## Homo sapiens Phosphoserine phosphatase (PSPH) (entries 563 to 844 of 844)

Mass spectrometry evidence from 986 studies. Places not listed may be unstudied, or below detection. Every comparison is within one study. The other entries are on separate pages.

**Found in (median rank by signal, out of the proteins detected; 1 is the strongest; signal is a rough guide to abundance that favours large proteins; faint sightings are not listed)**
* right atrium — #3400 of 5200 (2 studies, 3300 to 3400)
* embryoid bodies — #3900 of 7200 (1 study)
* WM239A cells — #3900 of 7200 (1 study)
* iPSC-derived retinal pigment epithelium — #4000 of 7600 (1 study)
* MDA-MB-231-LM2 cells — #3500 of 5600 (1 study)
* esophagus — #3600 of 5900 (2 studies, 3200 to 4100)
* ARPE-19 cells — #3800 of 6600 (2 studies, 2100 to 5500)
* colon goblet cells — #3900 of 6800 (1 study)
* left atrium — #3500 of 5300 (1 study)
* THP-1 macrophages (Homo sapiens with Vaccinia virus) — #4100 of 7200 (1 study)
* Ewing sarcoma xenograft tumors (Homo sapiens with Mus musculus) — #3600 of 5600 (1 study)
* SW1990 cells — #4100 of 7000 (1 study)
* CD4+ T cells — #4400 of 7700 (2 studies, 3800 to 4900)
* OECM-1 cells — #4100 of 6700 (1 study)
* thoracic aorta — #4100 of 6800 (1 study)
* LS1034 cells — #4500 of 7900 (1 study)
* RC-K8 cells — #4600 of 7800 (1 study)
* 2-cell embryo — #4100 of 6100 (1 study)
* JJN-3 cells — #4800 of 8400 (1 study)
* luminal progenitor cells — #4000 of 5800 (1 study)
* germinal vesicle oocytes — #4100 of 6000 (1 study)
* blastocyst — #4000 of 5800 (1 study)
* MCF7 and T47D cells — #4600 of 7400 (1 study)
* ovarian clear cell carcinoma cells — #4200 of 6100 (1 study)
* pancreatic tumor — #5000 of 8200 (2 studies)
* cultured breast cell line — #4600 of 6900 (1 study)
* SU.86.86 cells — #5000 of 7900 (1 study)
* synovial membrane — #4900 of 7000 (1 study)
* mammary xenograft tumor (Homo sapiens with Mus musculus) — #5300 of 8100 (1 study)
* T-ALL cells — #5200 of 7500 (1 study)
* D283 Med cells — #6300 of 9600 (1 study)

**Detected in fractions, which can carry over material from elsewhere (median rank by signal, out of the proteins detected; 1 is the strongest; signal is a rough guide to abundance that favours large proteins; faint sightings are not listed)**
* MDA-MB-468 cells, culture medium — #270 of 2400 (1 study)
* HepG2 cells, culture medium — #200 of 1100 (1 study)
* glioblastoma cells, culture medium — #300 of 2300 (1 study)
* SW480 cells, culture medium — #410 of 3700 (2 studies, 300 to 510)
* brain microvascular endothelial cells, culture medium — #290 of 1700 (1 study)
* retina, RIPA buffer extract — #490 of 4600 (1 study)
* HT-29 cells, culture medium — #370 of 2200 (1 study)
* LoVo cells, culture medium — #370 of 2100 (1 study)
* MHCC97L cells, culture medium — #270 of 1100 (1 study)
* Caco-2 cells, culture medium — #370 of 2100 (2 studies, 340 to 410)
* IMR-90 cells, soluble fraction — #710 of 7100 (1 study)
* LS1034 cells, culture medium — #760 of 5700 (1 study)
* mesenchymal stromal cells, extracellular vesicles — #480 of 2200 (1 study)
* COLO 205 cells, culture medium — #520 of 2200 (1 study)
* iPSC-derived astrocytes, extracellular vesicles — #680 of 3600 (1 study)
* HCT116 cells, culture medium — #590 of 2400 (1 study)
* retina, lysis buffer extract — #820 of 4400 (1 study)
* MIA PaCa-2 cells, culture medium — #630 of 2600 (2 studies, 580 to 680)
* MDA-MB-231 cells, cytosol — #810 of 4200 (1 study)
* HEK293 cells, cytosol — #840 of 3500 (1 study)
* HEK293 cells, soluble fraction — #1000 of 4300 (1 study)
* colorectal cancer organoids, culture medium — #960 of 3700 (1 study)
* iPSC-derived astrocytes, extracellular vesicles (Homo sapiens with JC polyomavirus) — #1000 of 3600 (1 study)
* Huh7 cells, cytoplasm — #1400 of 5700 (1 study)
* engineered vascular tissue, soluble extract — #1800 of 8100 (1 study)
* A549 cells, late endosomes (Homo sapiens with Influenza A virus) — #2100 of 7200 (1 study)

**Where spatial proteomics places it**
* cytosol — U2OS cells, NCI-H2009 cells, Flp-In 293 cells, HEK293 cells, SGBS adipocytes, SGBS preadipocytes, iPSC-CMs, CFBE41o- cells, A549 cells

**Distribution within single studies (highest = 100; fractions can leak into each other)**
* BT-20 cells 100, HCC1143 cells 97, T47D cells 79, HCC1419 cells 77, down to MCF7 cells 40
* MDA-MB-468 cells 100, HCC1937 cells 51, SUM185PE cells 48, BT-549 cells 47, down to HCC2157 cells 35
* HT-29 cells 100, induced pluripotent stem cells 48, RKO cells 20
* embryonic stem cells 100, embryoid bodies 59, foreskin fibroblasts 57
* A-498 cells 100, Caki-2 cells 68, Caki-1 cells 67, ACHN cells 54, down to ECRF24 cells 18
* BT-20 cells 100, T47D cells 19, HCC1937 cells 16, MDA-MB-415 cells 6, down to MCF7 cells 6
* NB4 cells 100, SET-2 cells 71, MOLM-13 cells 68, RS4;11 cells 65, down to OCI-AML2 cells 17
* SK-MEL-3 cells 100, G-361 cells 88, A375 cells 42, RPMI-7951 cells 34, down to SH-4 cells 16
* COR-L24 cells 100, TT cells 17, SU.86.86 cells 8, KYSE-270 cells 3
* 2102Ep cells 100, embryonic stem cells 71
* MKN cells 100, NUGC cells 76, HFE cells 14
* CAL-33 cells 100, Jurkat cells 79, HEK293T cells 59, SK-N-AS cells 38
* adipocytes 100, white adipose tissue 68, stromal vascular fraction 41
* U2OS cells 100, HCT116 cells 54, RPE1 cells 54, HEK293T cells 53
* Hep3B cells 100, Huh7 cells 62, HepG2 cells 44, PLC/PRF/5 cells 44, down to HLE cells 5
* A431 cells 100, K562 cells 98, LPS141 cells 74, Jurkat cells 63, down to MCF7 cells 23
* U266 cells extracellular vesicles 100, MM.1S cells extracellular vesicles 32, H929 cells extracellular vesicles 4
* PANC-1 cells 100, MIA PaCa-2 cells 27, Panc 10.05 cells 24, SW1990 cells 13, down to HPAC cells 8
* HepG2 cells 100, LNCaP cells 70, U2OS cells 37, RKO cells 32, down to GAMG cells 2
* pancreatic stellate cells 100, PANC-1 and stellate cell co-culture 43, PANC-1 cells 37
* JHOC-5 cells 100, CaOV3 cells 49, A2780 cells 39, NIH:OVCAR-3 cells 27, down to ES-2 cells 6
* fractions of neural stem cells: cytosol 100, whole 92, nucleus 20
* MOLM-16 cells 100, K562 cells 83, NOMO-1 cells 43
* fractions of MDA-MB-231 cells: large extracellular vesicles 100, blebbisomes 63, motile vesicles 51, small extracellular vesicles 20

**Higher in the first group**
* 22Rv1 prostate cancer cells vs benign RWPE-1 cells, both in MEM [human 22Rv1 prostate cancer cells vs human RWPE-1 benign prostate epithelial cells]: 2.4x (n=3)
* BRAF inhibitor-resistant vs sensitive A375 cells [human A375 melanoma cells]: 2.1x (n=3)
* tunicamycin vs untreated, in parental cells [human A375 melanoma cells]: 3.1x (n=3, technical repeats)
* 6-thioguanine vs untreated, in parental cells [human A375 melanoma cells]: 2.2x (n=3, technical repeats)
* vemurafenib (24 h) vs untreated [human A375 melanoma cells]: 1.9x (n=3)
* gefitinib (48 h) vs untreated, both with BCL6 siRNA [human A431 epidermoid carcinoma cells]: 1.4x (n=3)
* RTCB knockout vs non-targeting control, both pre-treated with interferon alpha [human A549 lung adenocarcinoma cells pre-treated with interferon alpha]: 1.9x (n=4)
* bleomycin (60 ug/mL, 72 h) vs DMSO control [human A549 lung adenocarcinoma cells]: 1.6x (n=5)
* adrenocortical tumour vs normal adrenal tissue [adrenal gland tissue from children]: 3.8x (n=32)
* LPS (24 h) vs untreated [differentiated polarized monolayers of human ARPE-19 cells]: 1.6x (n=3)
* EBV infection (4 days) vs uninfected [primary B cells isolated from human peripheral blood and cultured]: 2.2x (n=3)
* EBV infection (7 days) vs uninfected [primary B cells isolated from human peripheral blood and cultured]: 2.4x (n=3)
* EBV infection (14 days) vs uninfected [primary B cells isolated from human peripheral blood and cultured]: 2.8x (n=3)
* EBV infection (28 days) vs uninfected [primary B cells isolated from human peripheral blood and cultured]: 4x (n=3)
* triple-negative breast tumor vs matched adjacent non-tumor tissue [surgically resected breast tissue from patients with triple-negative breast cancer]: 1.9x (n=9)
* SARS-CoV-2 infection (24 h) vs mock [human Calu-3 cells]: 1.4x (n=3)
* 48 h after BCR stimulation vs before stimulation [primary chronic lymphocytic leukemia B cells from peripheral blood of patients, cultured ex vivo]: 3.3x (n=6)
* 96 h after BCR stimulation vs before stimulation [primary chronic lymphocytic leukemia B cells from peripheral blood of patients, cultured ex vivo]: 2.8x (n=6)
* colorectal cancer tumor vs adjacent normal tissue [colon tissue from colorectal cancer patients]: 1.6x (n=45)
* colorectal cancer vs adenoma [colorectal carcinoma tissue vs colorectal adenoma tissue]: 1.8x (n=30)
* 1% O2 vs 20% O2 for 7 days [primary human coronary artery endothelial cells cultured for 7 days]: 2.1x (n=5)
* cysteine vs untreated [human cultured cells]: 1.9x (n=3)
* 30 days of differentiation vs undifferentiated stem cells [human neocortex-derived neuroepithelial stem cell cultures]: 4.5x (n=3)
* 60 days of differentiation vs undifferentiated stem cells [human neocortex-derived neuroepithelial stem cell cultures]: 3.1x (n=3)
* 90 days of differentiation vs undifferentiated stem cells [human neocortex-derived neuroepithelial stem cell cultures]: 3.4x (n=3)
* 120 days of differentiation vs undifferentiated stem cells [human neocortex-derived neuroepithelial stem cell cultures]: 2.8x (n=2)
* GC7 vs untreated [human DU145 prostate cancer cells]: 1.6x (n=3)
* auxin-induced UPF1 depletion (24 h) vs DMSO [human HCT116 cells with auxin-inducible degron-tagged UPF1]: 1.6x (n=4)
* MRPS27 knockout vs wild type [human HEK293 cells]: 2.2x (n=4)
* MRPS31 knockout vs wild type [human HEK293 cells]: 1.7x (n=4)
* ATP5MG-tFT expression vs no fusion protein [human HEK293 Flp-In T-REx cells]: 1.6x (n=4)
* ATP5MG-tFT vs ILE-Deg-tFT expression [human HEK293 Flp-In T-REx cells]: 1.6x (n=4)
* MFN2 knockout vs wild type [human HEK293 cells]: 1.8x (n=5)
* COX6B1 knockout vs wild type [human HEK293 cells]: 2x (n=3)
* SDHA knockout vs control [human HEK293 cells]: 2.4x (n=3)
* doxycycline-induced AFG3L2 E408Q vs uninduced (DMSO) [human HEK cells with inducible His-tagged AFG3L2]: 1.5x (n=5)
* doxycycline-induced SPG7 E409Q vs uninduced (DMSO) [human HEK cells with inducible His-tagged SPG7]: 2.5x (n=5)
* DMAC1 knockout vs wild type [human HEK293T cells]: 2.3x (n=3)
* NDUFA8 knockout vs wild type [human HEK293T cells]: 2.2x (n=3)
* NDUFAF4 knockout vs wild type [human HEK293T cells]: 1.8x (n=3)
* NDUFB3 knockout vs wild type [human HEK293T cells]: 1.6x (n=3)
* ATP5PD knockout vs wild type [human HEK293T cells]: 2.4x (n=3)
* cysteine-free medium vs complete medium (24 h) [human HEK293T cells]: 2.1x (n=4)
* 10-fold excess cysteine vs complete medium (24 h) [human HEK293T cells]: 1.8x (n=4)
* cysteine-free vs cysteine-containing medium, LRRC58 siRNA [human HEK293T cells]: 2.1x (n=3)
* day 12 of hepatogenic differentiation vs day 0 undifferentiated [human induced pluripotent stem cells undergoing hepatogenic differentiation]: 3.5x (n=4)
* day 12 of HC3X differentiation vs day 0 undifferentiated [human induced pluripotent stem cells undergoing hepatogenic differentiation]: 4.4x (n=4)
* day 20 of HC3X differentiation vs day 0 undifferentiated [human induced pluripotent stem cells undergoing hepatogenic differentiation]: 2.6x (n=4)
* PHD2 and GSTP1 double knockout vs control [human HT29 colorectal cancer cells]: 2x (n=3)
* 25 µM mitragynine (24 h) vs DMSO vehicle [human HT-29 colorectal adenocarcinoma cells]: 1.8x (n=5)
* 10 µM DUBTAC A1 (48 h) vs DMSO [human Huh7 cells]: 1.9x (n=3)
* serum starvation (0.01% FBS, 1 day) vs complete medium [proliferative early-passage human IMR90 lung fibroblasts]: 4.3x (n=3)
* hydrogen peroxide (2 h, lysed 24 h later) vs untreated [proliferative early-passage human IMR90 lung fibroblasts]: 2.2x (n=3)
* induced hepatocytes vs iPSCs, both control [induced hepatocytes differentiated from human iPSCs in culture vs human induced pluripotent stem cells]: 2.8x (n=5)
* differentiation time point 10 vs time point 1 [human iPSC-derived NGN2-induced glutamatergic neurons]: 2.1x (n=2)
* iPSC 201B7 vs parental dermal fibroblasts [human induced pluripotent stem cells 201B7 vs human dermal fibroblasts HDF1388 in culture]: 3.1x (n=3)
* differentiation day 3 (72 h) vs proliferating myoblasts (day -1) [immortalized human KM155C25 skeletal muscle satellite cells]: 1.4x (n=3)
* differentiation day 4 (96 h) vs proliferating myoblasts (day -1) [immortalized human KM155C25 skeletal muscle satellite cells]: 1.6x (n=3)
* hepatocellular carcinoma tumor vs adjacent non-tumor tissue [liver tissue from patients with hepatocellular carcinoma]: 3.1x (n=124)
* hepatocellular carcinoma tumor vs matched adjacent non-tumor tissue [liver tissue of hepatocellular carcinoma patients]: 5.5x (n=8)
* lymphocyte-rich hepatocellular carcinoma vs adjacent normal tissue [formalin-fixed paraffin-embedded liver tissue from patients with hepatocellular carcinoma]: 1.5x (n=13)
* LNCaP prostate cancer cells vs benign RWPE-1 cells, both in MEM [human LNCaP prostate cancer cells vs human RWPE-1 benign prostate epithelial cells]: 5x (n=3)
* squamous cell carcinoma vs adenocarcinoma [early-stage non-small cell lung cancer tumours]: 1.3x (n=32)
* squamous cell carcinoma vs adenocarcinoma [primary non-small cell lung tumours from patients]: 2.8x (n=24)
* long-term estrogen-deprived (LTED) vs parental, both serum-starved and unstimulated [human MCF7 breast cancer cells]: 1.6x (n=3)
* TR-57 (150 nM, 48 h) vs DMSO vehicle [human MDA-MB-231 triple-negative breast cancer cells]: 1.6x (n=11)
* formalin-fixed paraffin-embedded vs fresh frozen preservation [WHO grade I meningioma tumour tissue from patients]: 2.1x (n=8)
* E14 (1 µM, 18 h) vs DMSO [human MM.1S multiple myeloma cells]: 1.7x (n=4)
* PMA (96 h) vs untreated [human MO3.13 oligodendroglial cell line]: 1.7x (n=3)
* PMA vs untreated [human MO3.13 oligodendroglial cell line]: 1.7x (n=3)
* 100 nM crenolanib vs DMSO control [extracellular vesicles secreted by human MOLM-14 acute myeloid leukemia cells]: 1.4x (n=3)
* 10 nM crenolanib plus 50 nM HPI-1 vs DMSO control [extracellular vesicles secreted by human MOLM-14 acute myeloid leukemia cells]: 1.4x (n=3)
* baicalein vs control, both stimulated with TGF-β1 [human MRC-5 lung fibroblast cells]: 2x (n=3)
* day 10 vs day 1 of differentiation, without IGF1 [primary human myotubes differentiated in culture from skeletal muscle myoblasts in serum-free medium]: 2.1x (n=4)
* day 10 vs day 1 of differentiation, with IGF1 [primary human myotubes differentiated in culture from skeletal muscle myoblasts in serum-free medium]: 2.2x (n=4)
* DNMT3L knockout vs wild type [chromatin-enriched fraction of human H9 naive pluripotent stem cells]: 2x (n=3)
* radioresistant OE33R vs parental radiosensitive OE33P [human OE33 oesophageal adenocarcinoma cells]: 2x (n=4)
* doxycycline-induced CDS2 knockout vs DMSO vehicle [human OMM2.5 uveal melanoma cells expressing Cas9 with a doxycycline-inducible CDS2 sgRNA]: 1.8x (n=3)
* LDN-57444 (10 µM, 48 h) vs DMSO control [human OVCAR8 ovarian cancer cells]: quantified only in LDN-57444 (n=4)
* RMC-7977 (168 h) vs DMSO [human PANC-1 pancreatic cancer cells]: 2.2x (n=3)
* PC3 prostate cancer cells vs benign RWPE-1 cells, both in MEM [human PC3 prostate cancer cells vs human RWPE-1 benign prostate epithelial cells]: 1.9x (n=3)
* compound T (48 h) vs DMSO [human PC3 cells]: 1.6x (n=3)
* STAU1 knockdown vs control [human RD embryonal rhabdomyosarcoma cells]: 2.3x (n=3)
* differentiated vs undifferentiated, wild type [human SH-SY5Y neuroblastoma cells]: 2x (n=3)
* FT671 vs DMSO, undifferentiated [human SH-SY5Y neuroblastoma cells]: 1.7x (n=3)
* differentiation for 10 days vs undifferentiated, wild type [human SH-SY5Y neuroblastoma cells]: 2.8x (n=3)
* 10-fold excess cysteine vs complete medium (24 h) [human SKBR3 cells]: 1.7x (n=3)
* CDS2 knockout vs control sgRNA [human SK-MEL-2 melanoma cells]: 2x (n=4)
* leiomyosarcoma vs undifferentiated pleomorphic sarcoma [formalin-fixed paraffin-embedded soft tissue sarcoma tumours from patients]: 1.6x (n=10)
* hypoxia vs normoxia, both at pH 7.4 [human SW1222 colorectal cancer cells]: 1.6x (n=3)
* SW620 vs SW480 cells [human SW620 colorectal adenocarcinoma cells vs human SW480 colorectal adenocarcinoma cells]: 1.9x (n=3)
* chronic vs acute stimulation at day 6 [in vitro stimulated primary human T cells]: 1.8x (n=3)
* chronic vs acute stimulation at day 8 [in vitro stimulated primary human T cells]: 3.6x (n=3)
* early-onset Alzheimer's disease vs age-matched cognitively unimpaired younger controls [post-mortem middle temporal lobe grey matter from human donors]: 2.5x (n=11)
* TNF plus cycloheximide (24 h) vs before treatment [culture supernatant of human THP-1 cells]: 1.9x (n=4)
* CPSF6 knockdown vs non-silencing control, both at 37 °C [human U-2 OS osteosarcoma cells]: 1.8x (n=4)
* CPSF6 knockdown vs non-silencing control, both at 39 °C [human U-2 OS osteosarcoma cells]: 1.6x (n=4)
* 1 mM glyoxal (48 h) vs untreated [primary human umbilical vein endothelial cells (HUVEC) cultured in vitro]: 1.7x (n=4)

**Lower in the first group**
* CR-1-31-B (10 nM, 36 h) vs DMSO [human A375 melanoma cells]: 1.7x (n=4)
* CR-1-31-B (10 nM, 36 h) vs DMSO [BRAF-inhibitor-resistant human A375R melanoma cells selected with PLX4032]: 1.8x (n=4)
* term vs second trimester gestation [extracellular vesicles isolated from human amniotic fluid]: 8.1x (n=6)
* adipogenic differentiation (14 days) vs undifferentiated [human bone marrow-derived mesenchymal stromal cells expanded in culture]: 3.8x (n=5)
* cortical organoids (IDMA medium) vs undifferentiated iPSCs [10-week cortical organoids differentiated from human induced pluripotent stem cells vs human induced pluripotent stem cells (UCLiOO017-A-1 line)]: 2.7x (n=3)
* cortical organoids (BrainPhys medium) vs undifferentiated iPSCs [10-week cortical organoids differentiated from human induced pluripotent stem cells vs human induced pluripotent stem cells (UCLiOO017-A-1 line)]: 2.5x (n=3)
* everolimus vs DMSO [CT5-3hTERT cancer-associated fibroblast spheroids]: 1.6x (n=3)
* embryoid body differentiation vs undifferentiated stem cells [embryoid bodies differentiated from human HS980 embryonic stem cells vs human HS980 embryonic stem cells]: 1.7x (n=3)
* gefitinib-resistant HCC827/GR vs parental HCC827 [human HCC827 lung adenocarcinoma cells]: 3x (n=3)
* MFN2-FLAG re-expression vs MFN2 knockout [human HEK293 cells]: 1.9x (n=5)
* chronic heat stress 39 °C for 4 days vs 37 °C, wild type [human HEK293T cells]: 2.5x (n=3)
* cPDS vs untreated [human HEK293T cells]: 1.6x (n=5)
* day 11 vs day 7 of culture [human hematopoietic stem cells cultured ex vivo]: 2.4x (n=4)
* HCMV infection (72 h) vs mock, in wild-type cells [human HFF-1 foreskin fibroblasts]: 1.8x (n=4)
* MG132 (from 2 h after infection) vs no MG132, in vaccinia virus infection at 12 h [human HFFF-TERT fibroblasts]: 1.3x (n=3)
* venetoclax-azacitidine resistant subline vs parental [human HL-60 acute myeloid leukemia cells]: 1.8x (n=4)
* miR-940 overexpression vs control pre-miR transfection [human HT-1080 fibrosarcoma cells]: 1.6x (n=4)
* PHLDA1 silencing vs control shRNA [human IMR-32 neuroblastoma cells stably transduced with shRNA lentivirus]: 2x (n=5)
* Ngn2-induced neurons (18 days) vs hiPSCs [human hiPSC-derived Ngn2-induced neurons vs human hiPSCs]: 4x (n=2)
* day 2 vs day 0 of neuronal differentiation [H9 human embryonic stem cells differentiating into induced neurons by NGN2 induction]: 1.5x (n=2)
* day 4 vs day 0 of neuronal differentiation [H9 human embryonic stem cells differentiating into induced neurons by NGN2 induction]: 1.9x (n=2)
* day 6 vs day 0 of neuronal differentiation [H9 human embryonic stem cells differentiating into induced neurons by NGN2 induction]: 2x (n=2)
* day 12 vs day 0 of neuronal differentiation [H9 human embryonic stem cells differentiating into induced neurons by NGN2 induction]: 1.4x (n=2)
* 9 days of differentiation vs undifferentiated iPSCs [human iPSC-derived NGN2-induced glial-free excitatory neurons (igNeurons) differentiated from iPSCs]: 1.7x (n=3)
* day 15 vs day 9 of differentiation [human iPSC-derived NGN2-induced glial-free excitatory neurons (igNeurons) differentiated from iPSCs]: 2.2x (n=3)
* day 40 neurons vs undifferentiated iPSCs [human iPSC-derived NGN2-induced glial-free excitatory neurons (igNeurons) differentiated from iPSCs]: 7.6x (n=3)
* JC polyomavirus infection (day 21) vs mock infection [small extracellular vesicles from the supernatant of human iPSC-derived astrocytes]: 1.8x (n=4)
* day 3 of neuronal differentiation vs undifferentiated iPSCs [human KOLF2.1J iPSCs differentiated into neurons in culture]: 1.6x (n=5)
* day 28 of neuronal differentiation vs undifferentiated iPSCs [human KOLF2.1J iPSCs differentiated into neurons in culture]: 1.5x (n=5)
* day 5 vs day 0 of doxycycline-induced NGN3 differentiation [human NGN3-inducible iPSC-derived neurons (NGN3m line) differentiated in culture]: 1.9x (n=3)
* HSV-1 (MOI 1, 5 days) vs mock infection [human iPSC-derived (KOLF2.1J) neurons differentiated for 21 days]: 2.2x (n=3)
* day 7 of differentiation vs day 0 iPSCs [human Ff-I01 iPSCs differentiated into hepatocyte-like cells in 2D culture]: 2.5x (n=3)
* day 9 of differentiation vs day 0 iPSCs [human Ff-I01 iPSCs differentiated into hepatocyte-like cells in 2D culture]: 1.8x (n=3)
* day 11 of differentiation vs day 0 iPSCs [human Ff-I01 iPSCs differentiated into hepatocyte-like cells in 2D culture]: 1.6x (n=3)
* basal-out suspension culture vs Matrigel culture, both in differentiation medium for 6 days [human jejunal enteroids derived from adult stem cells]: 1.8x (n=4)
* erdafitinib-resistant vs parental [human JMSU1 bladder cancer cells]: 1.6x (n=3)
* activation for 18 h vs unstimulated [human Jurkat T cells]: 1.6x (n=3)
* chronic BRAF-inhibitor resistant vs parental, both DMSO-treated [human K029A melanoma cells]: 1.7x (n=3)
* CDS2 knockout vs control sgRNA [human K562 leukemia cells]: 1.8x (n=4)
* chromophobe renal cell carcinoma tumour vs adjacent healthy kidney tissue [adjacent non-tumour kidney tissue from patients with chromophobe renal cell carcinoma]: quantified only in healthy kidney (n=10)
* 10 nM R1881 vs ethanol vehicle [human LNCaP cells grown in charcoal-stripped serum medium]: 2.1x (n=3)
* day 15 of differentiation vs day 0, wild type [human LUHMES cells differentiated towards neurons in culture]: 1.5x (n=3)
* co-culture with neural progenitor cells vs spheroids alone [human MCF-7 breast cancer cells FACS-sorted from 3D spheroids]: 1.6x (n=4)
* cisplatin-resistant vs cisplatin-sensitive [human MDA-MB-231 triple-negative breast cancer cells]: 1.9x (n=3)
* actinomycin D (18 h) vs untreated [human MDA-MB-231 breast cancer cells]: 1.7x (n=5)
* CX-5461 (18 h) vs untreated [human MDA-MB-231 breast cancer cells]: 1.8x (n=5)
* BMH-21 (18 h) vs untreated [human MDA-MB-231 breast cancer cells]: 1.9x (n=5)
* radioresistant vs parental (radiosensitive) [human MDA-MB-231 triple-negative breast cancer cells]: 1.7x (n=3)
* day 21 neural stem cells vs day 0 iPSCs [3D neural stem cell spheroids derived from human SBAD2 iPSCs by neural induction vs human SBAD2 induced pluripotent stem cells]: 1.8x (n=5)
* 500 nM brequinar (24 h) vs DMSO [human PaTu-8988T pancreatic cancer cells]: 1.4x (n=3)
* 5 uM brequinar (24 h) vs DMSO [human PaTu-8988T pancreatic cancer cells]: 1.5x (n=3)
* cisplatin-induced drug-resistant cells vs parental [single human PC3 prostate cancer cells]: 2x (n=72)
* enlarged cells vs contact-inhibited cells, both in palbociclib for 6 days [human RPE1 cells arrested in G1 with palbociclib]: 1.8x (n=3)
* retinoic acid in 10% FBS for 6 days vs undifferentiated [human SH-SY5Y neuroblastoma cells]: 1.7x (n=3)
* 3D culture vs 2D culture [human SK-HEP-1 hepatocellular carcinoma cells]: 1.8x (n=4)
* day 90 vs day 60 [intact dorsal forebrain-enriched telencephalic organoids grown from human H9 embryonic stem cells]: 1.3x (n=3)
* PMA-differentiated M0 macrophages vs undifferentiated THP-1 monocytes [PMA-differentiated human THP-1 macrophages vs human THP-1 cells]: 3x (n=3)
* 2% DMSO vs N2B27 medium without DMSO [human naive pluripotent stem cells differentiated in 2D culture toward trophectoderm]: 1.7x
* temozolomide for 21 days vs untreated [human U251 glioblastoma cells under continuous temozolomide treatment]: 1.6x (n=5)
* IFN-γ (24 h) vs untreated control at 24 h [human U-2 OS osteosarcoma cells]: 5.3x (n=3)
* TBXT-inhibiting DARPin D4 vs control DARPin E3_5, both with non-targeting sgRNA [human UM-Chor1 chordoma cells expressing Cas9]: 1.9x (n=3)
* TBXT-inhibiting DARPin D4 vs control DARPin E3_5, both with IGFBP3 knockout [human UM-Chor1 chordoma cells expressing Cas9]: 1.8x (n=3)
* TA shRNA knockdown vs no knockdown, both with doxycycline for 9 days [human WaGa Merkel cell carcinoma cells]: 1.6x (n=3)
* TA shRNA knockdown vs wild type (10 days) [human WaGa Merkel cell carcinoma cells]: 1.6x (n=3)

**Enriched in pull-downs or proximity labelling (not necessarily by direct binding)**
* FLAG-AK2 pull-down vs empty vector pull-down, both SDA crosslinked in cells [anti-FLAG pull-downs from human 293 cells transfected with FLAG-AK2 vs anti-FLAG pull-downs from human 293 cells transfected with empty vector]: 2.6x (n=3)
* APEX2-ULK1 vs APEX2 alone, both with non-targeting siRNA [APEX2 proximity-labelling streptavidin pull-downs from human HEK293 Flp-In T-REx cells]: quantified only in APEX2-ULK1, control siRNA (n=3)
* APEX2-ULK1 vs APEX2 alone, both with FIP200 siRNA [APEX2 proximity-labelling streptavidin pull-downs from human HEK293 Flp-In T-REx cells]: 2.5x (n=3)
* P525L eGFP-FUS co-IP vs FLAG-eGFP control co-IP [anti-GFP co-IPs from human HEK293T cells expressing eGFP-tagged proteins]: quantified only in P525L FUS (n=3)
* His-VHHp62 pull-down vs beads without VHHp62 [anti-His magnetic bead pull-downs from lysates of human Huh7 cells]: 2.9x (n=3)
* APEX2-ULK1 wild type vs APEX2 alone, both tethered to mitochondria [APEX2 proximity-labelling streptavidin pull-downs from human U2OS Flp-In T-REx cells expressing mitochondria-anchored FRB-FIS1]: quantified only in ULK1 wild-type (n=3)

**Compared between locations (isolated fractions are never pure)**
* embryonal carcinoma cells vs foreskin fibroblasts [Homo sapiens]: quantified only in EC cells (n=3)
* primary adipocytes vs stromal vascular fraction [Homo sapiens]: 2.4x higher (n=7)
* density fraction 4 (endo-lysosomal-enriched EVs) vs fraction 1 (plasma membrane-enriched EVs) [extracellular vesicles isolated by density gradient from postmortem brain tissue of individuals with Alzheimer's disease]: 2.4x lower (n=8)
* nucleus vs cytosol, resting cells [Homo sapiens CD4+ T cells]: 2.2x lower (n=3)
* membrane/organelle fraction vs cytosol, resting cells [Homo sapiens CD4+ T cells]: 1.8x lower (n=3)
* supermeres vs extracellular vesicle pellet, 3D culture [conditioned medium of human DiFi colorectal cancer cells]: 8.5x higher (n=3)
* embryonic stem cells vs foreskin fibroblasts [Homo sapiens]: quantified only in hESCs (n=3)
* FOXJ1-positive vs FOXJ1-negative epithelium [laser-microdissected epithelial cells from human fallopian tube lesions and high-grade serous carcinoma]: 1.8x higher (n=25)
* foreskin fibroblasts vs H9 embryonic stem cells [Homo sapiens]: 1.6x lower (n=3)
* foreskin fibroblasts vs HS980 embryonic stem cells [Homo sapiens]: 1.7x lower (n=3)
* nuclear fraction vs cytoplasmic fraction [Homo sapiens HEK293F cells]: quantified only in cytoplasm input (n=4)
* HepG2 cells vs PH5CH hepatocytes [Homo sapiens]: 1.8x higher (n=3)
* HLE cells vs PH5CH hepatocytes [Homo sapiens]: 4.5x lower (n=3)
* HT-29 cells vs iPSCs [Homo sapiens]: 2.1x higher (n=3)
* Huh-7 Lunet hepatoma cells vs HEK293 cells [Homo sapiens]: 6.4x higher (n=4)
* HUVECs vs iPSCs [Homo sapiens]: 2.1x lower (n=3)
* hiPS cells vs HEK293 cells, both carrying inducible KRAB-dCas9 [Homo sapiens]: 2.8x higher (n=3)
* KURAMOCHI vs OVSAHO cells [Homo sapiens]: 2.4x higher (n=6)
* KURAMOCHI vs NIHOVCAR3 cells [Homo sapiens]: 1.6x lower (n=6)
* KURAMOCHI vs CAOV3 cells [Homo sapiens]: 2.9x lower (n=6)
* MoVes vs small EVs [extracellular vesicles from human MDA-MB-231 breast cancer cells]: 2.6x higher (n=3)
* nucleus vs whole cell input [human neural stem cells]: 4.1x lower (n=4)
* nucleus vs cytosol [human neural stem cells]: 4.8x lower (n=4)
* hSYN1::dTomato+ neurons vs SOX2::EGFP+ progenitors at day 40 [Homo sapiens]: 1.8x lower (n=3)
* hSYN1::dTomato+ neurons vs SOX2::EGFP+ progenitors at day 60 [Homo sapiens]: 1.7x lower (n=3)
* hSYN1::dTomato+ neurons vs SOX2::EGFP+ progenitors at day 90 [Homo sapiens]: 1.5x lower (n=3)
* small extracellular vesicles vs cell lysate [human SW480 colorectal cancer cells]: 1.6x higher (n=3)
* large extracellular vesicles vs cell lysate [human SW480 colorectal cancer cells]: 1.6x higher (n=3)
* small membrane-bound remnants vs cell lysate [human SW480 colorectal cancer cells]: 2.2x lower (n=3)
* large extracellular vesicles vs cell lysate [human SW620 colorectal cancer cells]: 1.7x higher (n=3)
* fibroblast-like synoviocytes vs mesenchymal stromal cells [Homo sapiens]: 5.4x lower (n=5)